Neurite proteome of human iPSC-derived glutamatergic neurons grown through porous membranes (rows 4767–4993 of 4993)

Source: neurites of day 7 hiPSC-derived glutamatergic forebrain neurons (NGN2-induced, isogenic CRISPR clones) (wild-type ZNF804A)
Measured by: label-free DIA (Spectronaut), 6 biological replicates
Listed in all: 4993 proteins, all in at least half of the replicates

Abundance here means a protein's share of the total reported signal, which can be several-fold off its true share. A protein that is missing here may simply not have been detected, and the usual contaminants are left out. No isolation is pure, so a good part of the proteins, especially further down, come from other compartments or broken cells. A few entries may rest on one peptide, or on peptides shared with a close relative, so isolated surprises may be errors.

PPFIBP1 (Liprin-beta-1): 3.4 ppm; TMEM147 (BOS complex subunit TMEM147): 3.4 ppm, seen in 3 of 6; NVL (Nuclear valosin-containing protein-like): 3.4 ppm, seen in 4 of 6; NCOA1 (Nuclear receptor coactivator 1): 3.4 ppm, seen in 5 of 6; TRIM26 (Tripartite motif-containing protein 26): 3.3 ppm, seen in 3 of 6; ICA1 (Islet cell autoantigen 1): 3.3 ppm, seen in 4 of 6; SFSWAP (Splicing factor, suppressor of white-apricot homolog): 3.3 ppm, seen in 4 of 6; ORC3 (Origin recognition complex subunit 3): 3.3 ppm, seen in 5 of 6; DDX10 (Probable ATP-dependent RNA helicase DDX10): 3.3 ppm, seen in 4 of 6; HYCC1 (Hyccin): 3.3 ppm, seen in 5 of 6.
SAAL1 (Protein SAAL1): 3.3 ppm; WDFY1 (WD repeat and FYVE domain-containing protein 1): 3.3 ppm; GLS (Glutaminase): 3.3 ppm, seen in 4 of 6; MTF2 (Metal-response element-binding transcription factor 2): 3.2 ppm, seen in 5 of 6; POFUT1 (GDP-fucose protein O-fucosyltransferase 1): 3.2 ppm, seen in 4 of 6; CMTR1 (Cap-specific mRNA (nucleoside-2'-O-)-methyltransferase 1): 3.2 ppm; OTUD7A (OTU domain-containing protein 7A): 3.2 ppm, seen in 4 of 6; LTV1 (Protein LTV1 homolog): 3.2 ppm, seen in 4 of 6; TUBGCP6 (Gamma-tubulin complex component 6): 3.2 ppm, seen in 3 of 6; NPDC1 (Neural proliferation differentiation and control protein 1): 3.2 ppm, seen in 5 of 6.
PARL (Presenilin-associated rhomboid-like protein, mitochondrial): 3.2 ppm, seen in 5 of 6; CP (Ceruloplasmin): 3.2 ppm, seen in 4 of 6; RAB9B (Ras-related protein Rab-9B): 3.2 ppm; KDM4B (Lysine-specific demethylase 4B): 3.2 ppm, seen in 4 of 6; SMUG1 (Single-strand selective monofunctional uracil DNA glycosylase): 3.2 ppm, seen in 5 of 6; ELFN1 (Protein ELFN1): 3.2 ppm; ERGIC2 (Endoplasmic reticulum-Golgi intermediate compartment protein 2): 3.1 ppm, seen in 4 of 6; POLR2I (DNA-directed RNA polymerase II subunit RPB9): 3.1 ppm, seen in 4 of 6; PARD3 (Partitioning defective 3 homolog): 3.1 ppm; UAP1 (UDP-N-acetylhexosamine pyrophosphorylase): 3.1 ppm, seen in 5 of 6.
PCLO (Protein piccolo): 3.1 ppm, seen in 5 of 6; GLT8D1 (Glycosyltransferase 8 domain-containing protein 1): 3.1 ppm; MSRA (Mitochondrial peptide methionine sulfoxide reductase): 3 ppm, seen in 4 of 6; STIM1 (Stromal interaction molecule 1): 3 ppm, seen in 5 of 6; FERRY3 (Ferry endosomal RAB5 effector complex subunit 3): 3 ppm, seen in 4 of 6; RAB11FIP2 (Rab11 family-interacting protein 2): 3 ppm; SDE2 (Splicing regulator SDE2): 3 ppm, seen in 4 of 6; SBNO1 (Protein strawberry notch homolog 1): 3 ppm; FZD3 (Frizzled-3): 3 ppm, seen in 5 of 6; NDUFB7 (NADH dehydrogenase [ubiquinone] 1 beta subcomplex subunit 7): 3 ppm, seen in 4 of 6.
SEC24D (Protein transport protein Sec24D): 3 ppm, seen in 5 of 6; KTI12 (Protein KTI12 homolog): 2.9 ppm, seen in 3 of 6; RFX3 (Transcription factor RFX3): 2.9 ppm, seen in 5 of 6; PVR (Poliovirus receptor): 2.9 ppm; PTS (6-pyruvoyl tetrahydrobiopterin synthase): 2.9 ppm, seen in 5 of 6; NUP42 (Nucleoporin NUP42): 2.9 ppm, seen in 4 of 6; SMG6 (Telomerase-binding protein EST1A): 2.9 ppm, seen in 3 of 6; TRIP12 (E3 ubiquitin-protein ligase TRIP12): 2.8 ppm, seen in 5 of 6; BMS1 (Ribosome biogenesis protein BMS1 homolog): 2.8 ppm, seen in 5 of 6; SCAF1 (Splicing factor, arginine/serine-rich 19): 2.8 ppm, seen in 4 of 6.
TRMT61A (tRNA (adenine(58)-N(1))-methyltransferase catalytic subunit TRMT61A): 2.8 ppm; EP400 (E1A-binding protein p400): 2.7 ppm, seen in 3 of 6; ARFIP2 (Arfaptin-2): 2.7 ppm, seen in 5 of 6; ZNF622 (Cytoplasmic 60S subunit biogenesis factor ZNF622): 2.7 ppm, seen in 5 of 6; XRN1 (5'-3' exoribonuclease 1): 2.7 ppm, seen in 5 of 6; TRMT61B (tRNA (adenine(58)-N(1))-methyltransferase, mitochondrial): 2.7 ppm, seen in 3 of 6; SNX8 (Sorting nexin-8): 2.7 ppm, seen in 4 of 6; FOXK1 (Forkhead box protein K1): 2.7 ppm, seen in 4 of 6; VANGL1 (Vang-like protein 1): 2.7 ppm, seen in 4 of 6; SERPING1 (Plasma protease C1 inhibitor): 2.7 ppm, seen in 3 of 6.
RPL7L1 (Ribosomal protein uL30-like): 2.7 ppm, seen in 4 of 6; STXBP5L (Syntaxin-binding protein 5-like): 2.7 ppm, seen in 5 of 6; CORO2A (Coronin-2A): 2.6 ppm, seen in 4 of 6; SERAC1 (Protein SERAC1): 2.6 ppm, seen in 5 of 6; TMEM120B (Transmembrane protein 120B): 2.6 ppm, seen in 5 of 6; NOP53 (Ribosome biogenesis protein NOP53): 2.5 ppm, seen in 4 of 6; TRAPPC2/TRAPPC2B (Trafficking protein particle complex subunit 2): 2.5 ppm, seen in 4 of 6; GOLGA1 (Golgin subfamily A member 1): 2.5 ppm, seen in 4 of 6; ATM (Serine-protein kinase ATM): 2.5 ppm; CDK9 (Cyclin-dependent kinase 9): 2.5 ppm, seen in 4 of 6.
RBBP9 (Serine hydrolase RBBP9): 2.4 ppm, seen in 4 of 6; SEPHS2 (Selenide, water dikinase 2): 2.4 ppm, seen in 4 of 6; UBTD2 (Ubiquitin domain-containing protein 2): 2.4 ppm, seen in 5 of 6; FAM20B (Glycosaminoglycan xylosylkinase): 2.4 ppm, seen in 4 of 6; TAX1BP1 (Tax1-binding protein 1): 2.4 ppm, seen in 3 of 6; BRAP (BRCA1-associated protein): 2.4 ppm, seen in 5 of 6; TMEM165 (Putative divalent cation/proton antiporter TMEM165): 2.4 ppm, seen in 3 of 6; CNR1 (Cannabinoid receptor 1): 2.4 ppm, seen in 3 of 6; CAAP1 (Caspase activity and apoptosis inhibitor 1): 2.4 ppm, seen in 4 of 6; PRKAB2 (5'-AMP-activated protein kinase subunit beta-2): 2.3 ppm, seen in 3 of 6.
PRXL2B (Prostamide/prostaglandin F synthase): 2.3 ppm, seen in 4 of 6; PWWP2A (PWWP domain-containing protein 2A): 2.3 ppm, seen in 4 of 6; KIRREL3 (Kin of IRRE-like protein 3): 2.3 ppm, seen in 3 of 6; MPHOSPH8 (M-phase phosphoprotein 8): 2.3 ppm, seen in 4 of 6; EMSY (BRCA2-interacting transcriptional repressor EMSY): 2.3 ppm, seen in 5 of 6; DHX8 (ATP-dependent RNA helicase DHX8): 2.3 ppm, seen in 4 of 6; WDR75 (WD repeat-containing protein 75): 2.2 ppm, seen in 5 of 6; BICD2 (Protein bicaudal D homolog 2): 2.2 ppm; PTGR3 (Prostaglandin reductase 3): 2.2 ppm, seen in 4 of 6; ZYG11B (Protein zyg-11 homolog B): 2.2 ppm, seen in 4 of 6.
HDAC8 (Histone deacetylase): 2.2 ppm, seen in 3 of 6; FBXO21 (F-box only protein 21): 2.2 ppm, seen in 4 of 6; BICRA (BRD4-interacting chromatin-remodeling complex-associated protein): 2.2 ppm, seen in 5 of 6; BECN1 (Beclin-1): 2.2 ppm, seen in 5 of 6; IFT140 (Intraflagellar transport protein 140 homolog): 2.2 ppm, seen in 3 of 6; TMEM94 (Transmembrane protein 94): 2.2 ppm, seen in 3 of 6; CCT6B (T-complex protein 1 subunit zeta-2): 2.1 ppm, seen in 3 of 6; SETD2 ([Histone H3]-lysine(36) N-trimethyltransferase): 2.1 ppm, seen in 5 of 6; EXOG (Nuclease EXOG, mitochondrial): 2.1 ppm, seen in 4 of 6; BANP (Protein BANP): 2.1 ppm, seen in 4 of 6.
MCFD2 (Multiple coagulation factor deficiency protein 2): 2.1 ppm, seen in 4 of 6; MBD1 (Methyl-CpG-binding domain protein 1): 2 ppm, seen in 4 of 6; RBBP6 (E3 ubiquitin-protein ligase RBBP6): 2 ppm, seen in 3 of 6; MEX3B (RNA-binding protein MEX3B): 2 ppm, seen in 4 of 6; TMEM67 (Meckelin): 2 ppm, seen in 5 of 6; PHIP (PH-interacting protein): 2 ppm, seen in 4 of 6; RETSAT (All-trans-retinol 13,14-reductase): 2 ppm, seen in 4 of 6; MED25 (Mediator of RNA polymerase II transcription subunit 25): 2 ppm, seen in 3 of 6; CIC (Protein capicua homolog): 1.9 ppm, seen in 5 of 6; CUX1 (Protein CASP): 1.9 ppm, seen in 4 of 6.
CDK8/CDK19 (Cyclin-dependent kinase 8): 1.9 ppm, seen in 3 of 6; PLSCR3 (Phospholipid scramblase 3): 1.9 ppm, seen in 4 of 6; SMN1 (Survival motor neuron protein): 1.8 ppm, seen in 3 of 6; SCN9A/SCN3A (Sodium channel protein type 9 subunit alpha): 1.8 ppm, seen in 3 of 6; NOP9 (Nucleolar protein 9): 1.8 ppm, seen in 4 of 6; SPHK2 (Sphingosine kinase 2): 1.8 ppm, seen in 3 of 6; CTU2 (Cytoplasmic tRNA 2-thiolation protein 2): 1.8 ppm; RADIL (Ras-associating and dilute domain-containing protein): 1.8 ppm, seen in 3 of 6; RPL39/RPL39P5 (Large ribosomal subunit protein eL39): 1.8 ppm, seen in 3 of 6; DPH1 (2-(3-amino-3-carboxypropyl)histidine synthase subunit 1): 1.8 ppm, seen in 3 of 6.
LRRC14 (Leucine-rich repeat-containing protein 14): 1.7 ppm, seen in 5 of 6; ARL6IP4 (ADP-ribosylation factor-like protein 6-interacting protein 4): 1.7 ppm, seen in 4 of 6; VAMP7 (Vesicle-associated membrane protein 7): 1.7 ppm, seen in 4 of 6; CLSTN3 (Calsyntenin-3): 1.7 ppm, seen in 4 of 6; GTF2H4 (General transcription factor IIH subunit 4): 1.7 ppm, seen in 3 of 6; CHM (Rab proteins geranylgeranyltransferase component A 1): 1.7 ppm, seen in 3 of 6; MT-ND2 (NADH-ubiquinone oxidoreductase chain 2): 1.7 ppm, seen in 3 of 6; INSR (Insulin receptor): 1.6 ppm, seen in 4 of 6; EYA3 (Protein phosphatase EYA3): 1.6 ppm, seen in 4 of 6; ZBTB33 (Transcriptional regulator Kaiso): 1.6 ppm, seen in 4 of 6.
HELZ (Probable helicase with zinc finger domain): 1.6 ppm, seen in 3 of 6; TOMM40L (Mitochondrial import receptor subunit TOM40B): 1.6 ppm, seen in 3 of 6; DGCR8 (Microprocessor complex subunit DGCR8): 1.6 ppm, seen in 3 of 6; KMT2D (Histone-lysine N-methyltransferase 2D): 1.6 ppm, seen in 4 of 6; C8orf82 (UPF0598 protein C8orf82): 1.5 ppm, seen in 4 of 6; PNPLA4 (Patatin-like phospholipase domain-containing protein 4): 1.5 ppm, seen in 3 of 6; NKAPL/NKAP (NKAP-like protein): 1.5 ppm, seen in 4 of 6; SLC38A2 (Sodium-coupled neutral amino acid symporter 2): 1.5 ppm, seen in 4 of 6; ZBTB10 (Zinc finger and BTB domain-containing protein 10): 1.5 ppm, seen in 5 of 6; SLC23A2 (Solute carrier family 23 member 2): 1.5 ppm, seen in 4 of 6.
MTHFS (5-formyltetrahydrofolate cyclo-ligase): 1.5 ppm, seen in 3 of 6; MLH1 (DNA mismatch repair protein Mlh1): 1.5 ppm, seen in 3 of 6; ENGASE (Cytosolic endo-beta-N-acetylglucosaminidase): 1.4 ppm, seen in 3 of 6; FTSJ3 (pre-rRNA 2'-O-ribose RNA methyltransferase FTSJ3): 1.4 ppm, seen in 5 of 6; AP4E1 (AP-4 complex subunit epsilon-1): 1.4 ppm, seen in 3 of 6; SNPH (Syntaphilin): 1.4 ppm, seen in 4 of 6; PIP4P1 (Type 1 phosphatidylinositol 4,5-bisphosphate 4-phosphatase): 1.4 ppm, seen in 3 of 6; GOSR2 (Golgi SNAP receptor complex member 2): 1.4 ppm, seen in 4 of 6; AP4B1 (AP-4 complex subunit beta-1): 1.4 ppm, seen in 5 of 6; CMBL (Carboxymethylenebutenolidase homolog): 1.4 ppm, seen in 3 of 6.
NUDT19 (Acyl-coenzyme A diphosphatase NUDT19): 1.4 ppm, seen in 3 of 6; ANXA1 (Annexin A1): 1.4 ppm, seen in 3 of 6; ACTR8 (Actin-related protein 8): 1.4 ppm, seen in 3 of 6; MAGI3 (Membrane-associated guanylate kinase, WW and PDZ domain-containing protein 3): 1.3 ppm, seen in 4 of 6; ZNF330 (Zinc finger protein 330): 1.3 ppm, seen in 4 of 6; PHF20L1 (PHD finger protein 20-like protein 1): 1.3 ppm, seen in 3 of 6; PNMA1 (Paraneoplastic antigen Ma1): 1.3 ppm, seen in 4 of 6; RPF2 (Ribosome production factor 2 homolog): 1.3 ppm, seen in 4 of 6; RUNDC3B (RUN domain-containing protein 3B): 1.3 ppm, seen in 4 of 6; PPP1R3F (Protein phosphatase 1 regulatory subunit 3F): 1.3 ppm, seen in 4 of 6.
ATP11C (Phospholipid-transporting ATPase IG): 1.3 ppm, seen in 4 of 6; ORC4 (Origin recognition complex subunit 4): 1.3 ppm, seen in 4 of 6; USP27X/USP22 (Ubiquitin carboxyl-terminal hydrolase 27): 1.3 ppm, seen in 3 of 6; PRR12 (Proline-rich protein 12): 1.3 ppm, seen in 3 of 6; MPHOSPH6 (M-phase phosphoprotein 6): 1.3 ppm, seen in 3 of 6; WDCP (WD repeat and coiled-coil-containing protein): 1.2 ppm, seen in 3 of 6; ELMO1 (Engulfment and cell motility protein 1): 1.2 ppm, seen in 3 of 6; MCF2L (Guanine nucleotide exchange factor DBS): 1.2 ppm, seen in 4 of 6; SLC35E1 (Solute carrier family 35 member E1): 1.2 ppm, seen in 4 of 6; CYB5R4 (Cytochrome b5 reductase 4): 1.2 ppm, seen in 4 of 6.
MED28 (Mediator of RNA polymerase II transcription subunit 28): 1.2 ppm, seen in 4 of 6; TRAPPC14 (Trafficking protein particle complex subunit 14): 1.2 ppm, seen in 3 of 6; ZNF423 (Zinc finger protein 423): 1.2 ppm, seen in 3 of 6; GDPGP1 (GDP-D-glucose phosphorylase 1): 1.1 ppm, seen in 4 of 6; OSBPL6 (Oxysterol-binding protein-related protein 6): 1.1 ppm, seen in 4 of 6; MINDY2 (Ubiquitin carboxyl-terminal hydrolase MINDY-2): 1.1 ppm, seen in 3 of 6; ADPGK (ADP-dependent glucokinase): 1.1 ppm, seen in 3 of 6; HEMK2 (Methyltransferase HEMK2): 1.1 ppm, seen in 4 of 6; REXO4 (RNA exonuclease 4): 1.1 ppm, seen in 3 of 6; INTS2 (Integrator complex subunit 2): 1.1 ppm, seen in 4 of 6.
CDK12 (Cyclin-dependent kinase 12): 1 ppm, seen in 3 of 6; FAM200C (Protein FAM200C): 1 ppm, seen in 4 of 6; IFT22 (Intraflagellar transport protein 22 homolog): 1 ppm, seen in 4 of 6; TMEM14C (Transmembrane protein 14C): 1 ppm, seen in 4 of 6; MYOM2 (Myomesin-2): 1 ppm, seen in 3 of 6; C3orf38 (Uncharacterized protein C3orf38): 0.99 ppm, seen in 4 of 6; AP5Z1 (AP-5 complex subunit zeta-1): 0.99 ppm, seen in 3 of 6; SMG7 (Nonsense-mediated mRNA decay factor SMG7): 0.99 ppm, seen in 4 of 6; ARK2N (Protein ARK2N): 0.96 ppm, seen in 4 of 6; RPP40 (Ribonuclease P protein subunit p40): 0.95 ppm, seen in 3 of 6.
MCEE (Methylmalonyl-CoA epimerase, mitochondrial): 0.92 ppm, seen in 3 of 6; MPV17 (Mitochondrial inner membrane protein Mpv17): 0.92 ppm, seen in 3 of 6; SIRT1 (NAD-dependent protein deacetylase sirtuin-1): 0.91 ppm, seen in 3 of 6; AATF (Protein AATF): 0.88 ppm, seen in 5 of 6; MAN1A2 (Mannosyl-oligosaccharide 1,2-alpha-mannosidase IB): 0.87 ppm, seen in 3 of 6; ACVR1B (Activin receptor type-1B): 0.85 ppm, seen in 3 of 6; ISG15 (Ubiquitin-like protein ISG15): 0.83 ppm, seen in 3 of 6; CLASRP (CLK4-associating serine/arginine rich protein): 0.79 ppm, seen in 3 of 6; BUD13 (BUD13 homolog): 0.78 ppm, seen in 3 of 6; MPND (MPN domain-containing protein): 0.77 ppm, seen in 3 of 6.
TMEM41B (Transmembrane protein 41B): 0.72 ppm, seen in 3 of 6; RAB11FIP5 (Rab11 family-interacting protein 5): 0.71 ppm, seen in 4 of 6; KRTCAP2 (Dolichyl-diphosphooligosaccharide--protein glycosyltransferase subunit KCP2): 0.7 ppm, seen in 3 of 6; CARMIL2 (Capping protein, Arp2/3 and myosin-I linker protein 2): 0.69 ppm, seen in 4 of 6; MFHAS1 (Malignant fibrous histiocytoma-amplified sequence 1): 0.66 ppm, seen in 3 of 6; TXNIP (Thioredoxin-interacting protein): 0.66 ppm, seen in 3 of 6; RNF31 (E3 ubiquitin-protein ligase RNF31): 0.61 ppm, seen in 4 of 6; PDE4B (3',5'-cyclic-AMP phosphodiesterase 4B): 0.61 ppm, seen in 3 of 6; C9orf72 (Guanine nucleotide exchange factor C9orf72): 0.56 ppm, seen in 3 of 6; AFG2A (ATPase family gene 2 protein homolog A): 0.54 ppm, seen in 3 of 6.
SVOP (Synaptic vesicle 2-related protein): 0.49 ppm, seen in 4 of 6; ASAP2 (Arf-GAP with SH3 domain, ANK repeat and PH domain-containing protein 2): 0.44 ppm, seen in 3 of 6; SDAD1 (Protein SDA1 homolog): 0.43 ppm, seen in 3 of 6; RBCK1 (RanBP-type and C3HC4-type zinc finger-containing protein 1): 0.43 ppm, seen in 3 of 6; PRORP (Mitochondrial ribonuclease P catalytic subunit): 0.4 ppm, seen in 3 of 6; NOP16 (Nucleolar protein 16): 0.38 ppm, seen in 3 of 6; CYBC1 (Cytochrome b-245 chaperone 1): 0.36 ppm, seen in 3 of 6; SLC25A17 (Peroxisomal membrane protein PMP34): 0.35 ppm, seen in 5 of 6; KLF12 (Krueppel-like factor 12): 0.33 ppm, seen in 3 of 6; TARS3 (Threonine--tRNA ligase 2, cytoplasmic): 0.32 ppm, seen in 3 of 6.
ZNF8 (Zinc finger protein 8): 0.31 ppm, seen in 3 of 6; SMC6 (Structural maintenance of chromosomes protein 6): 0.29 ppm, seen in 3 of 6; P4HA2 (Prolyl 4-hydroxylase subunit alpha-2): 0.25 ppm, seen in 4 of 6; NAAA (N-acylethanolamine-hydrolyzing acid amidase): 0.23 ppm, seen in 3 of 6; HTD2 (Hydroxyacyl-thioester dehydratase type 2, mitochondrial): 0.2 ppm, seen in 3 of 6; FXN (Frataxin, mitochondrial): 0.11 ppm, seen in 3 of 6; FMNL1 (Formin-like protein 1): 0.1 ppm, seen in 3 of 6.